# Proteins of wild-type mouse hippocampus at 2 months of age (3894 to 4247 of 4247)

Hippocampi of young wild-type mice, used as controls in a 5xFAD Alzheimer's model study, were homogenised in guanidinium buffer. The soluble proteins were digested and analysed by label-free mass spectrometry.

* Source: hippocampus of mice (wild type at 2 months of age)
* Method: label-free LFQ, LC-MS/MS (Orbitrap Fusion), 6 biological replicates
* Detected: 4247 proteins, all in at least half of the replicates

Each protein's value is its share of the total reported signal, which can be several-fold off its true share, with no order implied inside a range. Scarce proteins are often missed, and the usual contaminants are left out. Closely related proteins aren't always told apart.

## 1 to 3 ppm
{"gene": "Abcb9", "accession": "Q9JJ59"}
{"gene": "Acap3", "accession": "Q6NXL5"}
{"gene": "Acox3", "accession": "Q9EPL9"}
{"gene": "Acsl5", "accession": "Q8JZR0"}
{"gene": "Acvr1b", "accession": "Q61271"}
{"gene": "Adcy6", "accession": "Q01341"}
{"gene": "Afg1l", "accession": "Q3V384"}
{"gene": "Aftph", "accession": "Q80WT5"}
{"gene": "Akap8l", "accession": "Q9R0L7"}
{"gene": "Akt2", "accession": "Q60823"}
{"gene": "Aldh3b1/Aldh3b3", "accession": "Q80VQ0"}
{"gene": "Alg11", "accession": "Q3TZM9"}
{"gene": "Amdhd2", "accession": "Q8JZV7"}
{"gene": "Ampd3", "accession": "O08739"}
{"gene": "Ankrd13d", "accession": "Q6PD24"}
{"gene": "Arap2", "accession": "Q8BZ05"}
{"gene": "Arhgap12", "accession": "Q8C0D4"}
{"gene": "Arhgef17", "accession": "Q80U35"}
{"gene": "Armh3", "accession": "Q6PD19"}
{"gene": "As3mt", "accession": "Q91WU5"}
{"gene": "Asphd1", "accession": "Q2TA57"}
{"gene": "Atg16l1", "accession": "Q8C0J2"}
{"gene": "Atp6v1g3", "accession": "Q8BMC1"}
{"gene": "Atrx", "accession": "Q61687"}
{"gene": "Baiap3", "accession": "Q80TT2"}
{"gene": "Bcap29", "accession": "Q61334"}
{"gene": "Bid", "accession": "P70444"}
{"gene": "Bola3", "accession": "Q8CEI1"}
{"gene": "Borcs5", "accession": "Q9D920"}
{"gene": "C1ql3", "accession": "Q9ESN4"}
{"gene": "C1qtnf4", "accession": "Q8R066"}
{"gene": "Cad", "accession": "B2RQC6"}
{"gene": "Cars2", "accession": "Q8BYM8"}
{"gene": "Casp3", "accession": "P70677"}
{"gene": "Cd38", "accession": "P56528"}
{"gene": "Cdc23", "accession": "Q8BGZ4"}
{"gene": "Cdc26", "accession": "Q99JP4"}
{"gene": "Cep95", "accession": "Q8BVV7"}
{"gene": "Cfdp1", "accession": "O88271"}
{"gene": "Ciao2b", "accession": "Q9D187"}
{"gene": "Cisd2", "accession": "Q9CQB5"}
{"gene": "Clcn2", "accession": "Q9R0A1"}
{"gene": "Clptm1l", "accession": "Q8BXA5"}
{"gene": "Cnot10", "accession": "Q8BH15"}
{"gene": "Cnot11", "accession": "Q9CWN7"}
{"gene": "Cnot3", "accession": "Q8K0V4"}
{"gene": "Cntn4", "accession": "Q69Z26"}
{"gene": "Col6a1", "accession": "Q04857"}
{"gene": "Commd8", "accession": "Q9CZG3"}
{"gene": "Cox17", "accession": "P56394"}
{"gene": "Cp", "accession": "Q61147"}
{"gene": "Cpd", "accession": "O89001"}
{"gene": "Cpsf2", "accession": "O35218"}
{"gene": "Crppa", "accession": "Q5RJG7"}
{"gene": "Cstf3", "accession": "Q99LI7"}
{"gene": "Ctbp2", "accession": "P56546"}
{"gene": "Ctps2", "accession": "P70303"}
{"gene": "Ctss", "accession": "O70370"}
{"gene": "Cyth3", "accession": "O08967"}
{"gene": "Daglb", "accession": "Q91WC9"}
{"gene": "Ddrgk1", "accession": "Q80WW9"}
{"gene": "Dennd1a", "accession": "Q8K382"}
{"gene": "Dglucy", "accession": "Q8BH86"}
{"gene": "Dhx36", "accession": "Q8VHK9"}
{"gene": "Dis3l2", "accession": "Q8CI75"}
{"gene": "Dmxl1", "accession": "Q6PNC0"}
{"gene": "Dzank1", "accession": "Q8C008"}
{"gene": "Eefsec", "accession": "Q9JHW4"}
{"gene": "Efnb1", "accession": "P52795"}
{"gene": "Efnb3", "accession": "O35393"}
{"gene": "Eif4e2", "accession": "Q8BMB3"}
{"gene": "Elovl1", "accession": "Q9JLJ5"}
{"gene": "Elp4", "accession": "Q9ER73"}
{"gene": "Emc7", "accession": "Q9EP72"}
{"gene": "Eml4", "accession": "Q3UMY5"}
{"gene": "Endog", "accession": "O08600"}
{"gene": "Eps8", "accession": "Q08509"}
{"gene": "Faf1", "accession": "P54731"}
{"gene": "Faim", "accession": "Q9WUD8"}
{"gene": "FAM186A", "accession": "Q9D9R9"}
{"gene": "Fam91a1", "accession": "Q3UVG3"}
{"gene": "Fam98a", "accession": "Q3TJZ6"}
{"gene": "Fbxo6", "accession": "Q9QZN4"}
{"gene": "Fbxo7", "accession": "Q3U7U3"}
{"gene": "Ferry3", "accession": "Q91YN0"}
{"gene": "Fhl2", "accession": "O70433"}
{"gene": "Fkbp15", "accession": "Q6P9Q6"}
{"gene": "G6pc3", "accession": "Q6NSQ9"}
{"gene": "Gabra3", "accession": "P26049"}
{"gene": "Gabra5", "accession": "Q8BHJ7"}
{"gene": "Galk2", "accession": "Q68FH4"}
{"gene": "Galnt16", "accession": "Q9JJ61"}
{"gene": "Gatad2b", "accession": "Q8VHR5"}
{"gene": "Gatm", "accession": "Q9D964"}
{"gene": "Get1", "accession": "Q8K0D7"}
{"gene": "Gfm2", "accession": "Q8R2Q4"}
{"gene": "Gfra1", "accession": "P97785"}
{"gene": "Ggact", "accession": "Q923B0"}
{"gene": "Gh1", "accession": "P06880"}
{"gene": "Gjb6", "accession": "P70689"}
{"gene": "Glmn", "accession": "Q8BZM1"}
{"gene": "Gosr2", "accession": "O35166"}
{"gene": "Gtf2f1", "accession": "Q3THK3"}
{"gene": "Hbs1l", "accession": "Q69ZS7"}
{"gene": "Hdac11", "accession": "Q91WA3"}
{"gene": "Hdhd5", "accession": "Q91WM2"}
{"gene": "Hecw1", "accession": "Q8K4P8"}
{"gene": "Hscb", "accession": "Q8K3A0"}
{"gene": "Htatsf1", "accession": "Q8BGC0"}
{"gene": "Htra1", "accession": "Q9R118"}
{"gene": "Ighg2b", "accession": "P01867"}
{"gene": "Ighg2c", "accession": "P01864"}
{"gene": "Ilkap", "accession": "Q8R0F6"}
{"gene": "Ilvbl", "accession": "Q8BU33"}
{"gene": "Inpp5j", "accession": "P59644"}
{"gene": "Ip6k1", "accession": "Q6PD10"}
{"gene": "Islr2", "accession": "Q5RKR3"}
{"gene": "Itga6", "accession": "Q61739"}
{"gene": "Itgam", "accession": "P05555"}
{"gene": "Kcnab1", "accession": "P63143"}
{"gene": "Kcnb1", "accession": "Q03717"}
{"gene": "Kcnj4", "accession": "P52189"}
{"gene": "Kndc1", "accession": "Q0KK55"}
{"gene": "Krt18", "accession": "P05784"}
{"gene": "Krt8", "accession": "P11679"}
{"gene": "Ksr2", "accession": "Q3UVC0"}
{"gene": "Lama4", "accession": "P97927"}
{"gene": "Larp6", "accession": "Q8BN59"}
{"gene": "Lbh", "accession": "Q9CX60"}
{"gene": "Ldah", "accession": "Q8BVA5"}
{"gene": "Lemd3", "accession": "Q9WU40"}
{"gene": "Lgmn", "accession": "O89017"}
{"gene": "Lims1", "accession": "Q99JW4"}
{"gene": "Lpin2", "accession": "Q99PI5"}
{"gene": "Lrfn1", "accession": "Q2WF71"}
{"gene": "Lrfn2", "accession": "Q80TG9"}
{"gene": "Lsm14a", "accession": "Q8K2F8"}
{"gene": "Map3k5", "accession": "O35099"}
{"gene": "Mipep", "accession": "A6H611"}
{"gene": "Mlycd", "accession": "Q99J39"}
{"gene": "Mmaa", "accession": "Q8C7H1"}
{"gene": "Mob1a/Mob1b", "accession": "Q921Y0"}
{"gene": "Mpv17", "accession": "P19258"}
{"gene": "Mpv17l", "accession": "Q99MS3"}
{"gene": "Mrpl15", "accession": "Q9CPR5"}
{"gene": "Mrpl24", "accession": "Q9CQ06"}
{"gene": "Mrpl37", "accession": "Q921S7"}
{"gene": "Mrpl40", "accession": "Q9Z2Q5"}
{"gene": "Mrpl45", "accession": "Q9D0Q7"}
{"gene": "Mrpl58", "accession": "Q8R035"}
{"gene": "Mrps21", "accession": "P58059"}
{"gene": "Mrps25", "accession": "Q9D125"}
{"gene": "Mrps26", "accession": "Q80ZS3"}
{"gene": "Mrps7", "accession": "Q80X85"}
{"gene": "Msmo1", "accession": "Q9CRA4"}
{"gene": "Mvp", "accession": "Q9EQK5"}
{"gene": "Myl9", "accession": "Q9CQ19"}
{"gene": "Naa30", "accession": "Q8CES0"}
{"gene": "Naa35", "accession": "Q6PHQ8"}
{"gene": "Naa50", "accession": "Q6PGB6"}
{"gene": "Nap1l5", "accession": "Q9JJF0"}
{"gene": "Napepld", "accession": "Q8BH82"}
{"gene": "Naprt", "accession": "Q8CC86"}
{"gene": "Nars2", "accession": "Q8BGV0"}
{"gene": "Ncbp1", "accession": "Q3UYV9"}
{"gene": "Ncoa1", "accession": "P70365"}
{"gene": "Ndc1", "accession": "Q8VCB1"}
{"gene": "Ndufaf1", "accession": "Q9CWX2"}
{"gene": "Ndufaf7", "accession": "Q9CWG8"}
{"gene": "Nid2", "accession": "O88322"}
{"gene": "Noct", "accession": "O35710"}
{"gene": "Nprl2", "accession": "Q9WUE4"}
{"gene": "Nrip2", "accession": "Q9JHR9"}
{"gene": "Nt5c3b", "accession": "Q3UFY7"}
{"gene": "Ntmt1", "accession": "Q8R2U4"}
{"gene": "Nudt16", "accession": "Q6P3D0"}
{"gene": "Numa1", "accession": "E9Q7G0"}
{"gene": "Numb", "accession": "Q9QZS3"}
{"gene": "Nup54", "accession": "Q8BTS4"}
{"gene": "Ogfr", "accession": "Q99PG2"}
{"gene": "Osbp2", "accession": "Q5QNQ6"}
{"gene": "Osbpl10", "accession": "S4R1M9"}
{"gene": "P0C913", "accession": "P0C913"}
{"gene": "Pak5", "accession": "Q8C015"}
{"gene": "Paox", "accession": "Q8C0L6"}
{"gene": "Pcdh19", "accession": "Q80TF3"}
{"gene": "Pde4a", "accession": "O89084"}
{"gene": "Pdlim1", "accession": "O70400"}
{"gene": "Pex5l", "accession": "D3YYH1"}
{"gene": "Phkg1", "accession": "P07934"}
{"gene": "Pigt", "accession": "Q8BXQ2"}
{"gene": "Pin4", "accession": "Q9CWW6"}
{"gene": "Pkig", "accession": "O70139"}
{"gene": "Pla2g7", "accession": "Q60963"}
{"gene": "Pnkd", "accession": "Q69ZP3"}
{"gene": "Ppat", "accession": "Q8CIH9"}
{"gene": "Ppp1r14b", "accession": "Q62084"}
{"gene": "Ppp1r16a", "accession": "Q923M0"}
{"gene": "QNG1", "accession": "G3X8U3"}
{"gene": "Rab33a", "accession": "P97950"}
{"gene": "Rab3ip", "accession": "Q68EF0"}
{"gene": "Rabepk", "accession": "Q8VCH5"}
{"gene": "Rabgef1", "accession": "Q9JM13"}
{"gene": "Rapgefl1", "accession": "Q68EF8"}
{"gene": "Rcc1", "accession": "Q8VE37"}
{"gene": "Retreg2", "accession": "Q6NS82"}
{"gene": "Rgs12", "accession": "Q8CGE9"}
{"gene": "Rictor", "accession": "Q6QI06"}
{"gene": "Ripor1", "accession": "Q68FE6"}
{"gene": "Rnf11", "accession": "Q9QYK7"}
{"gene": "Rps6ka5", "accession": "Q8C050"}
{"gene": "Rrm2b", "accession": "Q6PEE3"}
{"gene": "Rsrc2", "accession": "S4R2L4"}
{"gene": "Rtn4rl2", "accession": "Q7M6Z0"}
{"gene": "Sars2", "accession": "Q9JJL8"}
{"gene": "Sco1", "accession": "Q5SUC9"}
{"gene": "Scyl1", "accession": "Q9EQC5"}
{"gene": "Sdc4", "accession": "O35988"}
{"gene": "Sec63", "accession": "Q8VHE0"}
{"gene": "Selenoi", "accession": "Q80TA1"}
{"gene": "Sema4d", "accession": "O09126"}
{"gene": "Sema7a", "accession": "Q9QUR8"}
{"gene": "Sidt1", "accession": "Q6AXF6"}
{"gene": "Sil1", "accession": "Q9EPK6"}
{"gene": "Slc22a17", "accession": "Q9D9E0"}
{"gene": "Slc7a2", "accession": "P18581"}
{"gene": "Slitrk2", "accession": "Q810C0"}
{"gene": "Smarcb1", "accession": "Q9Z0H3"}
{"gene": "Smpd1", "accession": "Q04519"}
{"gene": "Smpdl3b", "accession": "P58242"}
{"gene": "Snrk", "accession": "Q8VDU5"}
{"gene": "Snx15", "accession": "Q91WE1"}
{"gene": "Snx9", "accession": "Q91VH2"}
{"gene": "Spag7", "accession": "Q7TNE3"}
{"gene": "Sparc", "accession": "P07214"}
{"gene": "Spg7", "accession": "D3YXB7"}
{"gene": "Spred1", "accession": "Q924S8"}
{"gene": "Spta1", "accession": "P08032"}
{"gene": "Ssbp2/Ssbp3", "accession": "Q9CYZ8"}
{"gene": "Stat1", "accession": "P42225"}
{"gene": "Stau1", "accession": "Q9Z108"}
{"gene": "Stk38l", "accession": "Q7TSE6"}
{"gene": "Ston2", "accession": "Q8BZ60"}
{"gene": "Stx18", "accession": "Q8VDS8"}
{"gene": "Supt16h", "accession": "Q920B9"}
{"gene": "Surf1", "accession": "P09925"}
{"gene": "Tacc1", "accession": "Q6Y685"}
{"gene": "Tbc1d22b", "accession": "Q80VE5"}
{"gene": "Tbcel", "accession": "Q8C5W3"}
{"gene": "Tbk1", "accession": "Q9WUN2"}
{"gene": "Tbl1xr1", "accession": "Q8BHJ5"}
{"gene": "Tcerg1", "accession": "Q8CGF7"}
{"gene": "Tenm1", "accession": "Q9WTS4"}
{"gene": "Tgfbrap1", "accession": "Q3UR70"}
{"gene": "Tiam1", "accession": "Q60610"}
{"gene": "Timmdc1", "accession": "Q8BUY5"}
{"gene": "Timp2", "accession": "P25785"}
{"gene": "Tmeff1", "accession": "Q6PFE7"}
{"gene": "Tmem160", "accession": "Q9D938"}
{"gene": "Tmem181a", "accession": "Q3U3W2"}
{"gene": "Tmem201", "accession": "A2A8U2"}
{"gene": "Tmem63b", "accession": "Q3TWI9"}
{"gene": "Tnfaip8", "accession": "Q921Z5"}
{"gene": "Tnnt1", "accession": "O88346"}
{"gene": "Tor1aip1", "accession": "Q921T2"}
{"gene": "Tp53rkb", "accession": "Q99PW4"}
{"gene": "Tspyl4", "accession": "Q8VD63"}
{"gene": "Ttc3", "accession": "O88196"}
{"gene": "Ttc9c", "accession": "Q810A3"}
{"gene": "Tubgcp2", "accession": "Q921G8"}
{"gene": "U2surp", "accession": "Q6NV83"}
{"gene": "Ube2f", "accession": "Q9CY34"}
{"gene": "Ube2g2", "accession": "P60605"}
{"gene": "Ube2j1", "accession": "Q9JJZ4"}
{"gene": "Ube2q1", "accession": "Q7TSS2"}
{"gene": "Ubl3", "accession": "Q9Z2M6"}
{"gene": "Ubl7", "accession": "Q91W67"}
{"gene": "Ubqln4", "accession": "Q99NB8"}
{"gene": "Ubr3", "accession": "Q5U430"}
{"gene": "Ubxn2b", "accession": "Q0KL01"}
{"gene": "Unc5a", "accession": "Q8K1S4"}
{"gene": "Usp19", "accession": "Q3UJD6"}
{"gene": "Vars2", "accession": "Q3U2A8"}
{"gene": "Vps37b", "accession": "Q8R0J7"}
{"gene": "Vps37c", "accession": "Q8R105"}
{"gene": "Vps39", "accession": "Q8R5L3"}
{"gene": "Vps41", "accession": "Q5KU39"}
{"gene": "Vps8", "accession": "Q0P5W1"}
{"gene": "Wbp11", "accession": "Q923D5"}
{"gene": "Wdr45b", "accession": "Q9CR39"}
{"gene": "Wdr81", "accession": "Q5ND34"}
{"gene": "Wdr91", "accession": "Q7TMQ7"}
{"gene": "Xpot", "accession": "Q9CRT8"}
{"gene": "Ylpm1", "accession": "Q9R0I7"}
{"gene": "Ythdf1", "accession": "P59326"}
{"gene": "Zc3h15", "accession": "Q3TIV5"}
{"gene": "Zfand2b", "accession": "Q91X58"}
{"gene": "Znf207", "accession": "Q9JMD0"}

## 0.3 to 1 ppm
{"gene": "Aatk", "accession": "Q80YE4"}
{"gene": "Abhd17c", "accession": "Q8VCV1"}
{"gene": "Bag1", "accession": "Q60739"}
{"gene": "Bcar1", "accession": "Q61140"}
{"gene": "Ca8", "accession": "P28651"}
{"gene": "Cacnb2", "accession": "Q8CC27"}
{"gene": "Ccdc28a", "accession": "G3UX80"}
{"gene": "Clec16a", "accession": "Q80U30"}
{"gene": "Clstn3", "accession": "Q99JH7"}
{"gene": "Cnot2", "accession": "Q8C5L3"}
{"gene": "Cr1l", "accession": "Q64735"}
{"gene": "Custos", "accession": "Q3UY34"}
{"gene": "Cyp7b1", "accession": "Q60991"}
{"gene": "Fhip1b", "accession": "Q3U2I3"}
{"gene": "Grn", "accession": "P28798"}
{"gene": "Ifit1bl1", "accession": "E9PXF7"}
{"gene": "Kctd6", "accession": "Q8BNL5"}
{"gene": "Knl1", "accession": "Q66JQ7"}
{"gene": "Lrfn4", "accession": "Q80XU8"}
{"gene": "Lrrc8b", "accession": "Q5DU41"}
{"gene": "Mars2", "accession": "Q499X9"}
{"gene": "Mindy2", "accession": "Q6PDI6"}
{"gene": "Mrpl13", "accession": "Q9D1P0"}
{"gene": "Mrpl44", "accession": "Q9CY73"}
{"gene": "Mrpl49", "accession": "Q9CQ40"}
{"gene": "Mrps2", "accession": "Q924T2"}
{"gene": "Mtmr6", "accession": "Q8VE11"}
{"gene": "Nfix/Nfia", "accession": "P70257"}
{"gene": "Nrip3", "accession": "Q9JJR9"}
{"gene": "Nubpl", "accession": "Q9CWD8"}
{"gene": "Nup160", "accession": "Q9Z0W3"}
{"gene": "Pip4p2", "accession": "Q9CZX7"}
{"gene": "Plcb3", "accession": "P51432"}
{"gene": "Prpf4", "accession": "Q9DAW6"}
{"gene": "Q9D9H8", "accession": "Q9D9H8"}
{"gene": "Rabgap1l", "accession": "A6H6A9"}
{"gene": "Rbsn", "accession": "Q80Y56"}
{"gene": "Rnf34", "accession": "Q99KR6"}
{"gene": "Sart1", "accession": "Q9Z315"}
{"gene": "Scfd2", "accession": "Q8BTY8"}
{"gene": "Shc3", "accession": "Q61120"}
{"gene": "Smpd2", "accession": "O70572"}
{"gene": "Strbp", "accession": "Q91WM1"}
{"gene": "Stx17", "accession": "Q9D0I4"}
{"gene": "Tbc1d5", "accession": "Q80XQ2"}
{"gene": "Tmem126a", "accession": "Q9D8Y1"}
{"gene": "Tpmt", "accession": "O55060"}
{"gene": "Ube2e2/Ube2e3/Ube2e1", "accession": "Q91W82"}
{"gene": "Wdr6", "accession": "Q99ME2"}
{"gene": "Wipf2", "accession": "Q6PEV3"}
{"gene": "Wwp1", "accession": "Q8BZZ3"}
{"gene": "Xpnpep3", "accession": "B7ZMP1"}
{"gene": "Ythdc2", "accession": "B2RR83"}
{"gene": "Zdhhc17", "accession": "Q80TN5"}
{"gene": "Znf428", "accession": "Q8C1M2"}

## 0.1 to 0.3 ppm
{"symbol": "Pde12", "protein_id": "Q3TIU4"}